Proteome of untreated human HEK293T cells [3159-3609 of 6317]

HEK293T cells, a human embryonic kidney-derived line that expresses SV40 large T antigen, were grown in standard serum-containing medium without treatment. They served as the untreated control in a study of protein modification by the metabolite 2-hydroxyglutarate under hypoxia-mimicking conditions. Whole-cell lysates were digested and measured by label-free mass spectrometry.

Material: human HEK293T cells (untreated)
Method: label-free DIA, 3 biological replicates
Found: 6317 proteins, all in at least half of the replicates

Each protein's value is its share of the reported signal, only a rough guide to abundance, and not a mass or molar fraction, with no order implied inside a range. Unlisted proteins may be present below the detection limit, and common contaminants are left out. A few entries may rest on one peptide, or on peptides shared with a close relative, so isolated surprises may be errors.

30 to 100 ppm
Symbol,Protein name
AAGAB,Alpha- and gamma-adaptin-binding protein p34
ABHD12,Lysophosphatidylserine lipase ABHD12
ABI2,Abl interactor 2
ACAD10,Acyl-CoA dehydrogenase family member 10
ACAD11,Acyl-CoA dehydrogenase family member 11
ACOT8,Acyl-coenzyme A thioesterase 8
ACOX1,Peroxisomal acyl-coenzyme A oxidase 1
ACTR6,Actin-related protein 6
ACYP1,Acylphosphatase-1
ADA,Adenosine deaminase
AGO1,Protein argonaute-1
AGO2,Protein argonaute-2
AGTPBP1,Cytosolic carboxypeptidase 1
AHCTF1,Protein ELYS
AIDA,"Axin interactor, dorsalization-associated protein"
AKAP8,A-kinase anchor protein 8
ALAD,Delta-aminolevulinic acid dehydratase
ALG1,Chitobiosyldiphosphodolichol beta-mannosyltransferase
ALKBH5,RNA demethylase ALKBH5
AMDHD2,N-acetylglucosamine-6-phosphate deacetylase
ANKFY1,Rabankyrin-5
ANKRD17,Ankyrin repeat domain-containing protein 17
ANO6,Anoctamin-6
AP1S1,AP-1 complex subunit sigma-1A
AP1S2,AP-1 complex subunit sigma-2
APOBEC3C,DNA dC->dU-editing enzyme APOBEC-3C
ARGLU1,Arginine and glutamate-rich protein 1
ARHGAP29,Rho GTPase-activating protein 29
ARIH1,E3 ubiquitin-protein ligase ARIH1
ARL1,ADP-ribosylation factor-like protein 1
ARL6IP6,ADP-ribosylation factor-like protein 6-interacting protein 6
ARMC1,Armadillo repeat-containing protein 1
ARMCX3,Armadillo repeat-containing X-linked protein 3
AS3MT,Arsenite methyltransferase
ASCC1,Activating signal cointegrator 1 complex subunit 1
ASF1B,Histone chaperone ASF1B
ASMTL,Probable bifunctional dTTP/UTP pyrophosphatase/methyltransferase protein
ASRGL1,Isoaspartyl peptidase/L-asparaginase
ATF7IP,Activating transcription factor 7-interacting protein 1
ATG2B,Autophagy-related protein 2 homolog B
ATG3,Ubiquitin-like-conjugating enzyme ATG3
ATL2,Atlastin-2
ATP6AP1,V-type proton ATPase subunit S1
ATP6V0A2,V-type proton ATPase 116 kDa subunit a 2
AVEN,Cell death regulator Aven
B4GAT1,"Beta-1,4-glucuronyltransferase 1"
BABAM1,BRISC and BRCA1-A complex member 1
BCR,Breakpoint cluster region protein
BDH2,Dehydrogenase/reductase SDR family member 6
BNIP1,Vesicle transport protein SEC20
BOD1,Biorientation of chromosomes in cell division protein 1
BPGM,Bisphosphoglycerate mutase
BRI3BP,BRI3-binding protein
BROX,BRO1 domain-containing protein BROX
BTF3L4,Transcription factor BTF3 homolog 4
C15orf40,UPF0235 protein C15orf40
CACNA2D1,Voltage-dependent calcium channel subunit alpha-2/delta-1
CARS2,"Probable cysteine--tRNA ligase, mitochondrial"
CBX1,Chromobox protein homolog 1
CCDC126,Coiled-coil domain-containing protein 126
CCDC25,Coiled-coil domain-containing protein 25
CCDC85C,Coiled-coil domain-containing protein 85C
CCDC9,Coiled-coil domain-containing protein 9
CCNK,Cyclin-K
CDC27,Cell division cycle protein 27 homolog
CDCA5,Sororin
CDH2,Cadherin-2
CDIP1,Cell death-inducing p53-target protein 1
CDK5,Cyclin-dependent kinase 5
CDK9,Cyclin-dependent kinase 9
CDKAL1,Threonylcarbamoyladenosine tRNA methylthiotransferase
CELF2,CUGBP Elav-like family member 2
CENPB,Major centromere autoantigen B
CGGBP1,CGG triplet repeat-binding protein 1
CHCHD3,MICOS complex subunit MIC19
CHD3,Chromodomain-helicase-DNA-binding protein 3
CHID1,Chitinase domain-containing protein 1
CHMP3,Charged multivesicular body protein 3
CHTF8,Chromosome transmission fidelity protein 8 homolog
CHUK,Inhibitor of nuclear factor kappa-B kinase subunit alpha
CIAO2B,Cytosolic iron-sulfur assembly component 2B
CLASP1,CLIP-associating protein 1
CNBP,CCHC-type zinc finger nucleic acid binding protein
COL5A1,Collagen alpha-1(V) chain
COMMD5,COMM domain-containing protein 5
COPRS,Coordinator of PRMT5 and differentiation stimulator
COPS7A,COP9 signalosome complex subunit 7a
COPS7B,COP9 signalosome complex subunit 7b
COQ8B,"Atypical kinase COQ8B, mitochondrial"
CORO2A,Coronin-2A
CREB1,Cyclic AMP-responsive element-binding protein 1
CREM,cAMP-responsive element modulator
CYB5A,Cytochrome b5
CYB5R1,NADH-cytochrome b5 reductase 1
DCLK1,Serine/threonine-protein kinase DCLK1
DCPS,m7GpppX diphosphatase
DDAH2,Putative hydrolase DDAH2
DDX28,Probable ATP-dependent RNA helicase DDX28
DDX51,ATP-dependent RNA helicase DDX51
DECR2,"Peroxisomal 2,4-dienoyl-CoA reductase [(3E)-enoyl-CoA-producing]"
DENND2A,DENN domain-containing protein 2A
DESI1,Desumoylating isopeptidase 1
DGKE,Diacylglycerol kinase epsilon
DHRS2,"Dehydrogenase/reductase SDR family member 2, mitochondrial"
DHRS7,Dehydrogenase/reductase SDR family member 7
DHRS7B,Dehydrogenase/reductase SDR family member 7B
DHX29,ATP-dependent RNA helicase DHX29
DHX33,ATP-dependent RNA helicase DHX33
DICER1,Endoribonuclease Dicer
DMAC2L,"ATP synthase subunit s, mitochondrial"
DNAJC2,DnaJ homolog subfamily C member 2
DNAJC21,DnaJ homolog subfamily C member 21
DNAJC3,DnaJ homolog subfamily C member 3
DPH1,2-(3-amino-3-carboxypropyl)histidine synthase subunit 1
DTX3L,E3 ubiquitin-protein ligase DTX3L
EAPP,E2F-associated phosphoprotein
EARS2,"Nondiscriminating glutamyl-tRNA synthetase EARS2, mitochondrial"
ECSIT,"Evolutionarily conserved signaling intermediate in Toll pathway, mitochondrial"
EFHD1,EF-hand domain-containing protein D1
EIF2B2,Translation initiation factor eIF2B subunit beta
EIF4ENIF1,Eukaryotic translation initiation factor 4E transporter
ELOVL1,Very long chain fatty acid elongase 1
EP300,Histone acetyltransferase p300
EPN1,Epsin-1
ERAP1,Endoplasmic reticulum aminopeptidase 1
ERCC3,General transcription and DNA repair factor IIH helicase/translocase subunit XPB
ERGIC2,Endoplasmic reticulum-Golgi intermediate compartment protein 2
ERGIC3,Endoplasmic reticulum-Golgi intermediate compartment protein 3
ESF1,ESF1 homolog
EXOC4,Exocyst complex component 4
EXOC6,Exocyst complex component 6
EXOC6B,Exocyst complex component 6B
EXOSC7,Exosome complex component RRP42
FAM234B,Protein FAM234B
FAR2,Fatty acyl-CoA reductase 2
FARP1,"FERM, ARHGEF and pleckstrin domain-containing protein 1"
FBLN1,Fibulin-1
FCF1,rRNA-processing protein FCF1 homolog
FIP1L1,Pre-mRNA 3'-end-processing factor FIP1
FMR1,Synaptic functional regulator FMR1
FRYL,Protein furry homolog-like
FTL,Ferritin light chain
GABARAPL1,Gamma-aminobutyric acid receptor-associated protein-like 1
GALM,Galactose mutarotase
GALNS,N-acetylgalactosamine-6-sulfatase
GALNT17,Polypeptide N-acetylgalactosaminyltransferase 17
GBA1,Lysosomal acid glucosylceramidase
GCA,Grancalcin
GEMIN4,Gem-associated protein 4
GKAP1,G kinase-anchoring protein 1
GLG1,Golgi apparatus protein 1
GLRX5,"Glutaredoxin-related protein 5, mitochondrial"
GMPPB,Mannose-1-phosphate guanylyltransferase catalytic subunit beta
GNPAT,Dihydroxyacetone phosphate acyltransferase
GOLGB1,Golgin subfamily B member 1
GOLT1B,Vesicle transport protein GOT1B
GPC4,Glypican-4
GPN1,GPN-loop GTPase 1
GTPBP8,GTP-binding protein 8
H2BK1,Histone H2B type 2-K1
H6PD,GDH/6PGL endoplasmic bifunctional protein
HAGH,"Hydroxyacylglutathione hydrolase, mitochondrial"
HDHD2,Haloacid dehalogenase-like hydrolase domain-containing protein 2
HDHD3,Haloacid dehalogenase-like hydrolase domain-containing protein 3
HDHD5,Haloacid dehalogenase-like hydrolase domain-containing 5
HELZ,Probable helicase with zinc finger domain
HERC5,E3 ISG15--protein ligase HERC5
HIP1R,Huntingtin-interacting protein 1-related protein
HMG20A,High mobility group protein 20A
HMGA2,High mobility group protein HMGI-C
HSD17B8,(3R)-3-hydroxyacyl-CoA dehydrogenase
HSPA13,Heat shock 70 kDa protein 13
IFIT5,Interferon-induced protein with tetratricopeptide repeats 5
IMP4,U3 small nucleolar ribonucleoprotein protein IMP4
INTS14,Integrator complex subunit 14
IRF3,Interferon regulatory factor 3
ISG20L2,Interferon-stimulated 20 kDa exonuclease-like 2
ITGA2,Integrin alpha-2
ITGB5,Integrin beta-5
ITPA,Inosine triphosphate pyrophosphatase
IWS1,Protein IWS1 homolog
KATNA1,Katanin p60 ATPase-containing subunit A1
KDM2A,Lysine-specific demethylase 2A
KDM4A,Lysine-specific demethylase 4A
KDSR,3-ketodihydrosphingosine reductase
KIAA0753,Protein moonraker
KIF1B,Kinesin-like protein KIF1B
LACTB2,Endoribonuclease LACTB2
LAMTOR1,Ragulator complex protein LAMTOR1
LDB1,LIM domain-binding protein 1
LEMD2,LEM domain-containing protein 2
LHPP,Phospholysine phosphohistidine inorganic pyrophosphate phosphatase
LLGL2,LLGL scribble cell polarity complex component 2
LMF1,Lipase maturation factor 1
LMF2,Lipase maturation factor 2
LOXL2,Lysyl oxidase homolog 2
LRRC1,Leucine-rich repeat-containing protein 1
LRRC8E,Volume-regulated anion channel subunit LRRC8E
LSG1,Large subunit GTPase 1 homolog
LUZP1,Leucine zipper protein 1
LYPLA2,Acyl-protein thioesterase 2
MAF1,Repressor of RNA polymerase III transcription MAF1 homolog
MAGI3,"Membrane-associated guanylate kinase, WW and PDZ domain-containing protein 3"
MAP2K4,Dual specificity mitogen-activated protein kinase kinase 4
MAP7D1,MAP7 domain-containing protein 1
MAP7D3,MAP7 domain-containing protein 3
MBOAT7,Membrane-bound acylglycerophosphatidylinositol O-acyltransferase MBOAT7
MCL1,Induced myeloid leukemia cell differentiation protein Mcl-1
MCM3AP,Germinal-center associated nuclear protein
MCRIP1,Mapk-regulated corepressor-interacting protein 1
MCUB,"Calcium uniporter regulatory subunit MCUb, mitochondrial"
MECR,"Enoyl-[acyl-carrier-protein] reductase, mitochondrial"
MED10,Mediator of RNA polymerase II transcription subunit 10
MED11,Mediator of RNA polymerase II transcription subunit 11
MED20,Mediator of RNA polymerase II transcription subunit 20
MEF2A,Myocyte-specific enhancer factor 2A
MEMO1,Protein MEMO1
MEN1,Menin
METTL5,rRNA N(6)-adenosine-methyltransferase METTL5
MFAP1,Microfibrillar-associated protein 1
MFF,Mitochondrial fission factor
MFN2,Mitofusin-2
MGAT2,"Alpha-1,6-mannosyl-glycoprotein 2-beta-N-acetylglucosaminyltransferase"
MGMT,Methylated-DNA--protein-cysteine methyltransferase
MICU1,"Calcium uptake protein 1, mitochondrial"
MIX23,Protein MIX23
MMGT1,ER membrane protein complex subunit 5
MPC1,Mitochondrial pyruvate carrier 1
MPC2,Mitochondrial pyruvate carrier 2
MPP7,MAGUK p55 subfamily member 7
MRFAP1,MORF4 family-associated protein 1
MRPL57,Large ribosomal subunit protein mL63
MRPL9,Large ribosomal subunit protein bL9m
MSH3,DNA mismatch repair protein Msh3
MSTO1,Protein misato homolog 1
MTA3,Metastasis-associated protein MTA3
MTFP1,Mitochondrial fission process protein 1
MTMR1,Phosphatidylinositol-3-phosphate phosphatase MTMR1
MYO6,Unconventional myosin-VI
NAA20,N-alpha-acetyltransferase 20
NAB2,NGFI-A-binding protein 2
NBAS,NBAS subunit of NRZ tethering complex
NCAPG2,Condensin-2 complex subunit G2
NCBP1,Nuclear cap-binding protein subunit 1
NDUFAB1,"Acyl carrier protein, mitochondrial"
NDUFV2,"NADH dehydrogenase [ubiquinone] flavoprotein 2, mitochondrial"
NECAP1,Adaptin ear-binding coat-associated protein 1
NEDD4L,E3 ubiquitin-protein ligase NEDD4-like
NFIB,Nuclear factor 1 B-type
NFU1,"NFU1 iron-sulfur cluster scaffold homolog, mitochondrial"
NGFR,Tumor necrosis factor receptor superfamily member 16
NIPSNAP3A,Protein NipSnap homolog 3A
NOTCH1,Neurogenic locus notch homolog protein 1
NPC1,NPC intracellular cholesterol transporter 1
NR2F1,COUP transcription factor 1
NRF1,Nuclear respiratory factor 1
NSUN4,5-cytosine rRNA methyltransferase NSUN4
NT5C2,Cytosolic purine 5'-nucleotidase
NUBP1,Cytosolic Fe-S cluster assembly factor NUBP1
NUCB1,Nucleobindin-1
NUP42,Nucleoporin NUP42
OR5AC2,Olfactory receptor 5AC2
ORC4,Origin recognition complex subunit 4
OSBPL11,Oxysterol-binding protein-related protein 11
OSBPL9,Oxysterol-binding protein-related protein 9
OTULIN,Ubiquitin thioesterase otulin
OVCA2,Esterase OVCA2
PAIP2,Polyadenylate-binding protein-interacting protein 2
PALM,Paralemmin-1
PANK4,4'-phosphopantetheine phosphatase
PARD6B,Partitioning defective 6 homolog beta
PARG,Poly(ADP-ribose) glycohydrolase
PCK2,"Phosphoenolpyruvate carboxykinase [GTP], mitochondrial"
PDCL3,Phosducin-like protein 3
PEF1,Peflin
PEX16,Peroxisomal membrane protein PEX16
PEX19,Peroxisomal biogenesis factor 19
PEX3,Peroxisomal biogenesis factor 3
PHAX,Phosphorylated adapter RNA export protein
PI4KB,Phosphatidylinositol 4-kinase beta
PIAS2,E3 SUMO-protein ligase PIAS2
PIK3R4,Phosphoinositide 3-kinase regulatory subunit 4
PKP2,Plakophilin-2
PLCB3,"1-phosphatidylinositol 4,5-bisphosphate phosphodiesterase beta-3"
PLP2,Proteolipid protein 2
PNKP,Bifunctional polynucleotide phosphatase/kinase
PNO1,RNA-binding protein PNO1
POLE4,DNA polymerase epsilon subunit 4
POLR2H,"DNA-directed RNA polymerases I, II, and III subunit RPABC3"
POLR3A,DNA-directed RNA polymerase III subunit RPC1
POLR3D,DNA-directed RNA polymerase III subunit RPC4
POU2F1,"POU domain, class 2, transcription factor 1"
PPIL2,RING-type E3 ubiquitin-protein ligase PPIL2
PPIL3,Peptidyl-prolyl cis-trans isomerase-like 3
PPP1R14C,Protein phosphatase 1 regulatory subunit 14C
PRKACA,cAMP-dependent protein kinase catalytic subunit alpha
PRKAG1,5'-AMP-activated protein kinase subunit gamma-1
PRKCI,Protein kinase C iota type
PRRC2C,Protein PRRC2C
PSME4,Proteasome activator complex subunit 4
PTBP3,Polypyrimidine tract-binding protein 3
PTP4A2,Protein tyrosine phosphatase type IVA 2
PTPMT1,Phosphatidylglycerophosphatase and protein-tyrosine phosphatase 1
QNG1,Queuosine 5'-phosphate N-glycosylase/hydrolase
QRICH1,Transcriptional regulator QRICH1
RAB1A,Ras-related protein Rab-1A
RAB22A,Ras-related protein Rab-22A
RAB4B,"HCG1995540, isoform CRA_b"
RAB6B,Ras-related protein Rab-6B
RABEP1,Rab GTPase-binding effector protein 1
RABEPK,Rab9 effector protein with kelch motifs
RAD1,Cell cycle checkpoint protein RAD1
RAVER2,Ribonucleoprotein PTB-binding 2
RBFOX2,RNA binding protein fox-1 homolog 2
RBM15,RNA-binding protein 15
RBM33,RNA-binding protein 33
RBM5,RNA-binding protein 5
RHOB,Rho-related GTP-binding protein RhoB
RIC8A,Chaperone Ric-8A
RILPL1,RILP-like protein 1
RMDN3,Regulator of microtubule dynamics protein 3
RMND1,Required for meiotic nuclear division protein 1 homolog
RNF113A,E3 ubiquitin-protein ligase RNF113A
RNF126,E3 ubiquitin-protein ligase RNF126
RPF1,Ribosome production factor 1
RRM2B,Ribonucleoside-diphosphate reductase subunit M2 B
RSRC2,Arginine/serine-rich coiled-coil protein 2
RUFY1,RUN and FYVE domain-containing protein 1
SAMD1,Sterile alpha motif domain-containing protein 1
SARM1,NAD(+) hydrolase SARM1
SBNO1,Protein strawberry notch homolog 1
SCAF11,Protein SCAF11
SCAF4,SR-related and CTD-associated factor 4
SCAMP1,Secretory carrier-associated membrane protein 1
SCAMP2,Secretory carrier-associated membrane protein 2
SCD,Stearoyl-CoA desaturase
SCYL2,SCY1-like protein 2
SDSL,Serine dehydratase-like
SETX,Probable helicase senataxin
SF3A2,Splicing factor 3A subunit 2
SFSWAP,"Splicing factor, suppressor of white-apricot homolog"
SGTB,Small glutamine-rich tetratricopeptide repeat-containing protein beta
SHC1,SHC-transforming protein 1
SHKBP1,SH3KBP1-binding protein 1
SIGMAR1,Sigma non-opioid intracellular receptor 1
SLC12A4,Solute carrier family 12 member 4
SLC12A9,Solute carrier family 12 member 9
SLC30A9,"Proton-coupled zinc antiporter SLC30A9, mitochondrial"
SLC35A4,SLC35A4 upstream open reading frame protein
SLC37A4,Glucose-6-phosphate exchanger SLC37A4
SLC38A1,Sodium-coupled neutral amino acid symporter 1
SLC44A1,Choline transporter-like protein 1
SLC7A1,High affinity cationic amino acid transporter 1
SMN1,Survival motor neuron protein
SNUPN,Snurportin-1
SPAG7,Sperm-associated antigen 7
SPTA1,"Spectrin alpha chain, erythrocytic 1"
SPTY2D1,Protein SPT2 homolog
SQLE,Squalene monooxygenase
SRGAP2/SRGAP2C/SRGAP2B/…,SLIT-ROBO Rho GTPase-activating protein 2
SSU72,RNA polymerase II subunit A C-terminal domain phosphatase SSU72
STAMBPL1,AMSH-like protease
STAT3,Signal transducer and activator of transcription
STK11IP,Serine/threonine-protein kinase 11-interacting protein
STK25,Serine/threonine-protein kinase 25
STRBP,Spermatid perinuclear RNA-binding protein
STX5,Syntaxin-5
SYNGR1,Synaptogyrin-1
SYNGR2,Synaptogyrin-2
TACC3,Transforming acidic coiled-coil-containing protein 3
TAF9B,Transcription initiation factor TFIID subunit 9B
TAOK1,Serine/threonine-protein kinase TAO1
TAPBP,Tapasin
TBC1D24,TBC1 domain family member 24
TBL1XR1,F-box-like/WD repeat-containing protein TBL1XR1
TBP,TATA-box-binding protein
TENT2,Poly(A) RNA polymerase GLD2
TEX10,Testis-expressed protein 10
TFB2M,"Dimethyladenosine transferase 2, mitochondrial"
THUMPD1,THUMP domain-containing protein 1
THYN1,Thymocyte nuclear protein 1
TIMELESS,Protein timeless homolog
TIMM9,Mitochondrial import inner membrane translocase subunit Tim9
TM7SF3,Transmembrane 7 superfamily member 3
TMCO1,Calcium load-activated calcium channel
TMEM11,"Transmembrane protein 11, mitochondrial"
TMEM165,Putative divalent cation/proton antiporter TMEM165
TMEM205,Transmembrane protein 205
TMEM30A,Cell cycle control protein 50A
TMEM97,Sigma intracellular receptor 2
TMT1A,Thiol S-methyltransferase TMT1A
TMTC3,Protein O-mannosyl-transferase TMTC3
TMX3,Protein disulfide-isomerase TMX3
TMX4,Thioredoxin-related transmembrane protein 4
TNPO2,Transportin-2
TNRC6C,Trinucleotide repeat-containing gene 6C protein
TOM1,Target of Myb1 membrane trafficking protein
TOM1L2,TOM1-like protein 2
TP53BP1,TP53-binding protein 1
TRAFD1,TRAF-type zinc finger domain-containing protein 1
TRAPPC2L,Trafficking protein particle complex subunit 2-like protein
TRIAP1,TP53-regulated inhibitor of apoptosis 1
TRIO,Triple functional domain protein
TRIOBP,TRIO and F-actin-binding protein
TRIR,Telomerase RNA component interacting RNase
TRMT10C,tRNA methyltransferase 10 homolog C
TRMT61A,tRNA (adenine(58)-N(1))-methyltransferase catalytic subunit TRMT61A
TRMU,Mitochondrial tRNA-specific 2-thiouridylase 1
TRRAP,Transformation/transcription domain-associated protein
TRUB2,"Pseudouridylate synthase TRUB2, mitochondrial"
TSG101,Tumor susceptibility gene 101 protein
TSR2,Pre-rRNA-processing protein TSR2 homolog
TSR3,18S rRNA aminocarboxypropyltransferase
TTC19,"Tetratricopeptide repeat protein 19, mitochondrial"
TTL,Tubulin--tyrosine ligase
TTYH3,Protein tweety homolog 3
TULP3,Tubby-related protein 3
TXNRD2,"Thioredoxin reductase 2, mitochondrial"
UBE2K,Ubiquitin-conjugating enzyme E2 K
UBE2L3,Ubiquitin-conjugating enzyme E2 L3
UBE2T,Ubiquitin-conjugating enzyme E2 T
UBE3A,Ubiquitin-protein ligase E3A
UBP1,Upstream-binding protein 1
UCKL1,Uridine-cytidine kinase-like 1
UGT8,2-hydroxyacylsphingosine 1-beta-galactosyltransferase
UNC119B,Protein unc-119 homolog B
URB1,Nucleolar pre-ribosomal-associated protein 1
USE1,Vesicle transport protein USE1
USP22,Ubiquitin carboxyl-terminal hydrolase 22
UTP25,U3 small nucleolar RNA-associated protein 25 homolog
VPS16,Vacuolar protein sorting-associated protein 16 homolog
VPS35L,VPS35 endosomal protein-sorting factor-like
VPS53,Vacuolar protein sorting-associated protein 53 homolog
VRK3,Serine/threonine-protein kinase VRK3
VTI1B,Vesicle transport through interaction with t-SNAREs homolog 1B
WASF1,Actin-binding protein WASF1
WASHC2A,WASH complex subunit 2A
WDR41,WD repeat-containing protein 41
WDR5B,WD repeat-containing protein 5B
YARS2,"Tyrosine--tRNA ligase, mitochondrial"
YJU2,Splicing factor YJU2
YKT6,Synaptobrevin homolog YKT6
ZC3H4,Zinc finger CCCH domain-containing protein 4
ZCCHC10,Zinc finger CCHC domain-containing protein 10
ZFTRAF1,Zinc finger TRAF-type-containing protein 1
ZIC2,Zinc finger protein ZIC 2
ZNF579,Zinc finger protein 579
ZNF644,Zinc finger protein 644
ZNG1B/ZNG1A,Zinc-regulated GTPase metalloprotein activator 1B
ZSWIM8,Zinc finger SWIM domain-containing protein 8
ZWILCH,Protein zwilch homolog